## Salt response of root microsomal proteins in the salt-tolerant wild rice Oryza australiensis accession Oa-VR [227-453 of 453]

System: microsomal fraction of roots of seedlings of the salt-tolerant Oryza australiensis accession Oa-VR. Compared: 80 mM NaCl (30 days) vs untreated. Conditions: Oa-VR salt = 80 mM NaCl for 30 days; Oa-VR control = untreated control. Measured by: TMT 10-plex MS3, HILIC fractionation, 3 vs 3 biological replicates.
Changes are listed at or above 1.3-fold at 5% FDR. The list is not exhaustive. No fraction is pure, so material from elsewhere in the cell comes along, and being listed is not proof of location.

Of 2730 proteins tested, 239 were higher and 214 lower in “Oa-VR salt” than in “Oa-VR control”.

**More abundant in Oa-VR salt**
A0A0D3FP37 Beta-glucosidase: 1.5x, 3/3 agree
A0A0E0M8E8 Band 7 domain-containing protein: 1.5x, 3/3 agree
A0A0E0KVG4 Aminomethyltransferase, mitochondrial: 1.5x, 3/3 agree
A0A0E0H918 Peroxidase: 1.5x, 3/3 agree
A0A0E0KBG1 phosphoenolpyruvate carboxykinase (ATP): 1.5x, 3/3 agree
A0A0E0JXN0 Major facilitator superfamily (MFS) profile domain-containing protein: 1.4x, 3/3 agree
A0A0E0M351 GOLD domain-containing protein: 1.4x, 3/3 agree
A0A0D3GV25 Ricin B lectin domain-containing protein: 1.4x, 3/3 agree
OsI_17163 ABC transporter C family member 13: 1.4x, 3/3 agree
OsI_16901 Malate dehydrogenase: 1.4x, 3/3 agree
A0A0E0KC03 Gnk2-homologous domain-containing protein: 1.4x, 3/3 agree
A0A0E0QA40 Phytocyanin domain-containing protein: 1.4x, 3/3 agree
A0A0E0EAK9 Ribosome biogenesis protein BOP1 homolog: 1.4x, 3/3 agree
A0A0E0K4K2 Peptidase A1 domain-containing protein: 1.4x, 3/3 agree
A0A0E0GNB1 Aminotransferase class I/classII large domain-containing protein: 1.4x, 3/3 agree
A0A0E0N8N9 Receptor kinase-like protein Xa21: 1.4x, 3/3 agree
A0A0E0JX90 Receptor kinase-like protein Xa21: 1.4x, 3/3 agree
A0A0D3FSG6 Cysteine synthase: 1.4x, 3/3 agree
NRAMP2 Metal transporter Nramp2: 1.4x, 3/3 agree
A0A0D3FXP6 Leucine-rich repeat-containing N-terminal plant-type domain-containing protein: 1.4x, 3/3 agree
Os05g0373300 Os05g0373300 protein: 1.4x, 3/3 agree
A0A0E0I686 CASP-like protein: 1.4x, 3/3 agree
A0A0E0LWJ9 FAS1 domain-containing protein: 1.4x, 3/3 agree
Os01g0896800 Os01g0896800 protein: 1.4x, 3/3 agree
A0A0D3H9Q0 LysM domain-containing protein: 1.4x, 3/3 agree
Os02g0588500 Os02g0588500 protein: 1.4x, 3/3 agree
A0A0E0DUE9 Uncharacterized protein: 1.4x, 3/3 agree
A0A0E0DXQ2 Jacalin-type lectin domain-containing protein: 1.4x, 3/3 agree
A0A0E0KYL0 AIG1-type G domain-containing protein: 1.4x, 3/3 agree
A0A0E0C9D4 Uncharacterized protein: 1.4x, 3/3 agree
A0A0E0DR74 Peptidase A1 domain-containing protein: 1.4x, 3/3 agree
A0A0E0CTJ4 Sucrose synthase: 1.4x, 3/3 agree
A0A0E0FXK4 AP-4 complex subunit epsilon: 1.4x, 3/3 agree
A0A0E0NY66 Serpin domain-containing protein: 1.4x, 3/3 agree
A0A0E0FAQ4 non-specific serine/threonine protein kinase: 1.4x, 3/3 agree
A0A0E0KNX0 Uncharacterized protein: 1.4x, 3/3 agree
A0A0E0LB93 Protein kinase domain-containing protein: 1.4x, 3/3 agree
A0A0E0MKX7 non-specific serine/threonine protein kinase: 1.4x, 3/3 agree
Os01g0543100 Peroxidase: 1.4x, 3/3 agree
A0A0D3GMH0 MD-2-related lipid-recognition domain-containing protein: 1.4x, 3/3 agree
A0A0E0FZU0 Small nuclear ribonucleoprotein Sm D3: 1.4x, 3/3 agree
A0A0E0K9K1 AB hydrolase-1 domain-containing protein: 1.4x, 3/3 agree
A0A0E0LHA6 FAD dependent oxidoreductase domain-containing protein: 1.4x, 3/3 agree
LOC127767425 Mitochondrial import receptor subunit TOM20: 1.4x, 3/3 agree
A0A0E0K512 dihydropyrimidine dehydrogenase (NADP(+)): 1.4x, 3/3 agree
A0A0E0L6M5 Nucleoside diphosphate kinase: 1.4x, 3/3 agree
A0A0E0LNY7 Esterase: 1.4x, 3/3 agree
A0A0D3GZW0 Proton pump-interactor 1: 1.4x, 3/3 agree
A0A0D3EUX8 Phytocyanin domain-containing protein: 1.4x, 3/3 agree
A0A0E0LMK9 glucan endo-1,3-beta-D-glucosidase: 1.4x, 3/3 agree
A0A0E0KHV4 Lipoxygenase: 1.4x, 3/3 agree
A0A0E0FD90 Phosphoinositide phospholipase C: 1.4x, 3/3 agree
A0A0E0LAB1 Aldehyde dehydrogenase domain-containing protein: 1.4x, 3/3 agree
A0A0E0KNX2 Uncharacterized protein: 1.4x, 3/3 agree
A0A0E0C8Z2 Glutaredoxin-dependent peroxiredoxin: 1.4x, 3/3 agree
A0A0D3HC49 WAT1-related protein: 1.4x, 3/3 agree
A0A0E0K731 Aquaporin: 1.4x, 3/3 agree
A0A0E0KNX1 Jasmonate-induced protein: 1.4x, 3/3 agree
A0A0D3FUL4 Enoyl reductase (ER) domain-containing protein: 1.4x, 3/3 agree
LOC127779092 Plasma membrane ATPase: 1.4x, 3/3 agree
A0A0D3FYV3 Aquaporin: 1.4x, 3/3 agree
A0A0D3FQ81 H15 domain-containing protein: 1.4x, 3/3 agree
A0A0D3FDH8 glutathione transferase: 1.4x, 3/3 agree
A0A0E0H9C4 ABC transporter domain-containing protein: 1.4x, 3/3 agree
A0A0E0H6Q4 D-3-phosphoglycerate dehydrogenase: 1.4x, 3/3 agree
A0A0E0EZT3 Methyltransferase: 1.4x, 3/3 agree
A0A0E0GTX5 Cytochrome b5 heme-binding domain-containing protein: 1.4x, 3/3 agree
A0A0E0JX60 ABC transporter domain-containing protein: 1.4x, 3/3 agree
A0A0D3GLB8 Major facilitator superfamily (MFS) profile domain-containing protein: 1.4x, 3/3 agree
A0A0E0IIM2 phosphopyruvate hydratase: 1.4x, 3/3 agree
LOC127752698 Protein kinase domain-containing protein: 1.4x, 3/3 agree
A0A0E0KG87 BTB domain-containing protein: 1.4x, 3/3 agree
A0A0E0FP16 HP domain-containing protein: 1.4x, 3/3 agree
A0A0D3HJ26 1-aminocyclopropane-1-carboxylate oxidase: 1.3x, 3/3 agree
A0A0E0K462 UspA domain-containing protein: 1.3x, 3/3 agree
A0A0E0KRC9 PLAT domain-containing protein: 1.3x, 3/3 agree
A0A0E0JVC8 glucan endo-1,3-beta-D-glucosidase: 1.3x, 3/3 agree
I1NL91 Carboxypeptidase: 1.3x, 3/3 agree
A0A0E0LWL3 glycerophosphodiester phosphodiesterase: 1.3x, 3/3 agree
A0A0D3ET30 Ribosomal eL28/Mak16 domain-containing protein: 1.3x, 3/3 agree
A0A0E0I3N5 (S)-2-hydroxy-acid oxidase: 1.3x, 3/3 agree
A0A0E0ETD2 FAS1 domain-containing protein: 1.3x, 3/3 agree
A0A0E0KW06 Oryzain alpha chain: 1.3x, 3/3 agree
A0A0E0HJW3 glucan endo-1,3-beta-D-glucosidase: 1.3x, 3/3 agree
A0A0D3FCY8 Molybdate-anion transporter: 1.3x, 3/3 agree
A0A0E0C004 Protein TRIGALACTOSYLDIACYLGLYCEROL 4, chloroplastic: 1.3x, 3/3 agree
A0A0D3G2P7 Tetraspanin: 1.3x, 3/3 agree
A0A0E0EQQ5 Major facilitator superfamily (MFS) profile domain-containing protein: 1.3x, 3/3 agree
A0A0E0DSS3 Bacterial surface antigen (D15) domain-containing protein: 1.3x, 3/3 agree
A0A0E0MMB4 GRAM domain-containing protein: 1.3x, 3/3 agree
A0A0E0IQI1 ATP synthase subunit gamma, mitochondrial: 1.3x, 3/3 agree
LOC127784962 Uncharacterized protein: 1.3x, 3/3 agree
A0A0E0M765 EF-hand domain-containing protein: 1.3x, 3/3 agree
A0A0E0I1E3 Uncharacterized protein: 1.3x, 3/3 agree
A0A0E0DF02 PLAT domain-containing protein: 1.3x, 3/3 agree
OsI_38868 Calmodulin-binding domain-containing protein: 1.3x, 3/3 agree
A0A0D3H8Y7 Uncharacterized protein: 1.3x, 3/3 agree
A0A0E0P7F8 Peptidase A1 domain-containing protein: 1.3x, 3/3 agree
A0A0E0CSE2 Trehalose 6-phosphate phosphatase: 1.3x, 3/3 agree
A0A0D3H3W7 Plastid lipid-associated protein/fibrillin conserved domain-containing protein: 1.3x, 3/3 agree
A0A0D3HLJ4 Serine hydroxymethyltransferase: 1.3x, 3/3 agree
A0A0E0CGI1 Protein kinase domain-containing protein: 1.3x, 3/3 agree
A0A0E0E7F7 Citrate transporter-like domain-containing protein: 1.3x, 3/3 agree
A0A0E0N8U0 Phospholipid/glycerol acyltransferase domain-containing protein: 1.3x, 3/3 agree
A0A0D3G6U2 C2 domain-containing protein: 1.3x, 3/3 agree
A0A0D3GBT7 Monocopper oxidase-like protein SKU5: 1.3x, 3/3 agree
A0A0D3EM53 MPN domain-containing protein: 1.3x, 3/3 agree
A0A0D3FNA8 Actin: 1.3x, 3/3 agree
I1PCL1 Allene oxide cyclase, chloroplastic: 1.3x, 3/3 agree
A0A0E0MDB2 1-aminocyclopropane-1-carboxylate oxidase: 1.3x, 3/3 agree
A0A0D3GZI4 phosphoenolpyruvate carboxylase: 1.3x, 3/3 agree
A0A0E0M468 Flavin-containing monooxygenase: 1.3x, 3/3 agree
A0A0D3FGA6 V-type proton ATPase subunit a: 1.3x, 3/3 agree
A0A0E0K4Z2 EF-hand domain-containing protein: 1.3x, 3/3 agree
I1R246 U2 snRNP auxiliary factor large subunit: 1.3x, 3/3 agree
A0A0E0KJ36 Oligopeptide transporter: 1.3x, 3/3 agree
A0A0E0NAP1 Uncharacterized protein: 1.3x, 3/3 agree
OsI_13554 Uncharacterized protein: 1.3x, 3/3 agree
A0A0E0JJZ1 RNA helicase: 1.3x, 3/3 agree
A0A0E0JRV8 Methyltransferase: 1.3x, 3/3 agree
A0A0E0D5L0 Protein kinase domain-containing protein: 1.3x, 3/3 agree
A0A0D3G1S1 DUF3700 domain-containing protein: 1.3x, 3/3 agree
C0JA44 Aspartic proteinase nepenthesin-1: 1.3x, 3/3 agree
A0A0E0JL03 Protein kinase domain-containing protein: 1.3x, 3/3 agree
A0A0E0KBN4 Peroxisomal membrane protein: 1.3x, 3/3 agree
A0A0E0JMH6 glutamate synthase (NADH): 1.3x, 3/3 agree

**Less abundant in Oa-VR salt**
A0A0E0KSB9 Endoglucanase: 1.4x, 3/3 agree
A0A0D3HGP6 60S ribosomal protein L27: 1.4x, 3/3 agree
A0A0E0JLU8 Uncharacterized protein: 1.4x, 3/3 agree
A0A0E0KLQ0 Xyloglucan endotransglucosylase/hydrolase: 1.4x, 3/3 agree
A0A0E0EV35 Dynamin-type G domain-containing protein: 1.4x, 3/3 agree
A0A0E0CY71 Patatin: 1.4x, 3/3 agree
A0A0D3G6C8 40S ribosomal protein S7: 1.4x, 3/3 agree
A0A0E0D9W4 Eukaryotic translation initiation factor 3 subunit M: 1.4x, 3/3 agree
Os09g0442300 Os09g0442300 protein: 1.4x, 3/3 agree
A0A0E0LRD5 Uncharacterized protein: 1.4x, 3/3 agree
Os07g0639000 Peroxidase: 1.4x, 3/3 agree
OsI_09380 Phosphate transporter PHO1-2: 1.4x, 3/3 agree
A0A0E0MKU2 Enoyl reductase (ER) domain-containing protein: 1.4x, 3/3 agree
A0A0D3FYQ8 Uncharacterized protein: 1.4x, 3/3 agree
A0A0E0LK41 ORM1-like protein 3: 1.4x, 3/3 agree
OsI_01004 Eukaryotic translation initiation factor 3 subunit L: 1.4x, 3/3 agree
A0A0E0FYI4 Peptidase A1 domain-containing protein: 1.4x, 3/3 agree
A0A0E0JW94 Calcium-transporting ATPase: 1.4x, 3/3 agree
OsI_19441 4-coumarate--CoA ligase: 1.4x, 3/3 agree
A0A0E0KYM0 Fungal lipase-type domain-containing protein: 1.4x, 3/3 agree
A0A0E0QUD9 DUF7792 domain-containing protein: 1.4x, 3/3 agree
A0A0D3GAQ4 Glycosyltransferases: 1.4x, 3/3 agree
A0A0E0KYY1 Uncharacterized protein: 1.4x, 3/3 agree
A0A0E0JVZ5 BPL/LPL catalytic domain-containing protein: 1.4x, 3/3 agree
A0A0D3HUJ1 Uncharacterized protein: 1.4x, 3/3 agree
A0A0E0LCX7 PGG domain-containing protein: 1.4x, 3/3 agree
A0A0E0JN25 Cytokinin riboside 5'-monophosphate phosphoribohydrolase: 1.4x, 3/3 agree
A0A0E0K8H9 protein-serine/threonine phosphatase: 1.4x, 3/3 agree
A0A0E0KRK3 betaine-aldehyde dehydrogenase: 1.4x, 3/3 agree
A0A0E0LDD8 SNU114 homolog: 1.4x, 3/3 agree
A0A0E0IDD4 Patatin: 1.4x, 3/3 agree
A0A0E0G817 RRM domain-containing protein: 1.4x, 3/3 agree
A0A0E0BWH4 Uncharacterized protein: 1.4x, 3/3 agree
A0A0E0LRH9 Uncharacterized protein: 1.4x, 3/3 agree
A0A0E0EBN1 RING-type E3 ubiquitin transferase: 1.4x, 3/3 agree
A0A0E0DF64 Uncharacterized protein: 1.4x, 3/3 agree
A0A0E0BX70 Glutathione hydrolase: 1.4x, 3/3 agree
A0A0E0KUU5 Ribosomal protein L30 ferredoxin-like fold domain-containing protein: 1.4x, 3/3 agree
A0A0E0L1Y7 Annexin: 1.4x, 3/3 agree
OsI_07062 Uncharacterized protein: 1.4x, 3/3 agree
A0A0E0MRJ4 Uncharacterized protein: 1.4x, 3/3 agree
A0A0E0IU70 Pre-mRNA-processing protein 40C: 1.4x, 3/3 agree
A0A0E0FUC8 Uncharacterized protein: 1.4x, 3/3 agree
A0A0D3ESD4 UBC core domain-containing protein: 1.4x, 3/3 agree
A0A0D3GNK2 Cellulose synthase: 1.4x, 3/3 agree
A0A0E0JVD3 cycloartenol synthase: 1.4x, 3/3 agree
A0A0E0HLN5 H(+)-exporting diphosphatase: 1.4x, 3/3 agree
A0A0E0EG82 Uncharacterized protein: 1.4x, 3/3 agree
A0A0E0CHQ2 Cytochrome c oxidase subunit 5C: 1.4x, 3/3 agree
OsI_22555 Protein kinase domain-containing protein: 1.4x, 3/3 agree
A0A0E0FY68 DEK-C domain-containing protein: 1.4x, 3/3 agree
A0A0E0K5J8 Fucosyltransferase: 1.4x, 3/3 agree
OsI_00289 non-specific serine/threonine protein kinase: 1.4x, 3/3 agree
A0A0E0CSD6 CCHC-type domain-containing protein: 1.4x, 3/3 agree
A0A0D3G202 Tubby-like F-box protein: 1.3x, 3/3 agree
A0A0D3F5Z0 AB hydrolase-1 domain-containing protein: 1.3x, 3/3 agree
A0A0E0H247 Plant intracellular Ras-group-related LRR protein 3: 1.3x, 3/3 agree
A0A0E0MPM4 Uncharacterized protein: 1.3x, 3/3 agree
A0A0E0BW82 Eukaryotic translation initiation factor 3 subunit A: 1.3x, 3/3 agree
A0A0E0HIH8 Urease accessory protein G: 1.3x, 3/3 agree
A0A0E0LG64 Potassium channel domain-containing protein: 1.3x, 3/3 agree
A0A0E0Q839 Protein kinase domain-containing protein: 1.3x, 3/3 agree
A0A0E0JWK2 cinnamyl-alcohol dehydrogenase: 1.3x, 3/3 agree
A0A0E0IL47 ABC transporter domain-containing protein: 1.3x, 3/3 agree
A0A0E0R651 Uncharacterized protein: 1.3x, 3/3 agree
A0A0E0ECM4 Uncharacterized protein: 1.3x, 3/3 agree
A0A0E0MQ50 Serine/threonine-protein kinase: 1.3x, 3/3 agree
A0A0E0MFV9 Obtusifoliol 14-alpha demethylase: 1.3x, 3/3 agree
A0A0E0EXB5 Signal peptide peptidase-like 1: 1.3x, 3/3 agree
A0A0E0G7M9 ATP synthase subunit alpha, mitochondrial: 1.3x, 3/3 agree
A0A0D3FY37 Uncharacterized protein: 1.3x, 3/3 agree
A0A0E0DMH3 Protein kinase domain-containing protein: 1.3x, 3/3 agree
A0A0E0F9R5 Tubby-like F-box protein: 1.3x, 3/3 agree
A0A0E0HR65 Phospholipid-transporting ATPase: 1.3x, 3/3 agree
A0A0E0EES6 glucomannan 4-beta-mannosyltransferase: 1.3x, 3/3 agree
A0A0E0LN17 Pentacotripeptide-repeat region of PRORP domain-containing protein: 1.3x, 3/3 agree
OsI_35326 ABC transporter domain-containing protein: 1.3x, 3/3 agree
A0A0E0MAX8 Dynamin-related protein 1E: 1.3x, 3/3 agree
OsHMA3 Heavy metal transporter 3: 1.3x, 3/3 agree
A0A0E0JTL9 glutathione transferase: 1.3x, 3/3 agree
A0A0D3HQ89 Rhomboid-like protein: 1.3x, 3/3 agree
A0A0E0LIA5 rRNA biogenesis protein RRP5: 1.3x, 3/3 agree
A0A0E0IKK0 Long-chain-alcohol oxidase: 1.3x, 3/3 agree
A0A0E0LEY9 non-specific serine/threonine protein kinase: 1.3x, 3/3 agree
A0A0D3HFQ1 UBX domain-containing protein: 1.3x, 3/3 agree
OsI_15569 60S ribosomal protein L35: 1.3x, 3/3 agree
A0A0E0PC08 MSP domain-containing protein: 1.3x, 3/3 agree
A0A0D3G3T7 Cellulose synthase: 1.3x, 3/3 agree
A0A0E0LJM8 Acetyltransferase component of pyruvate dehydrogenase complex: 1.3x, 3/3 agree
A0A0E0CMT6 High-affinity nitrate transporter: 1.3x, 3/3 agree
A0A0E0RJ77 Polyamine transporter PUT1: 1.3x, 3/3 agree
A0A0E0NS53 Transmembrane 9 superfamily member: 1.3x, 3/3 agree
A0A0E0FQ09 Carbonic anhydrase: 1.3x, 3/3 agree
A0A0E0HTU7 Amino acid transporter transmembrane domain-containing protein: 1.3x, 3/3 agree
A0A0E0IT90 Hexosyltransferase: 1.3x, 3/3 agree
A0A0E0MGE5 Chalcone synthase: 1.3x, 3/3 agree
A0A0E0FNY8 Aldehyde dehydrogenase 1: 1.3x, 3/3 agree
A0A0E0CLD1 Acetyl-coenzyme A synthetase: 1.3x, 3/3 agree
A0A0D3H5A2 W2 domain-containing protein: 1.3x, 3/3 agree
A0A0D3F6I6 glutathione transferase: 1.3x, 3/3 agree
A0A0E0G0D5 Eukaryotic translation initiation factor 3 subunit C: 1.3x, 3/3 agree